## Drosophila melanogaster Sfp26Ad, HDC01001

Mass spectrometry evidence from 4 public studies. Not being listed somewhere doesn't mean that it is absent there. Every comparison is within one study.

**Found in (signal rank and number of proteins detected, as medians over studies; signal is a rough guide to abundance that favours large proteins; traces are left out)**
male accessory gland	no. 46 of 1500 (1 study)
female reproductive tract	no. 64 of 1700 (1 study)
whole body	no. 930 of 4300 (2 studies, 250 to 1600)
testis	no. 2500 of 5700 (1 study)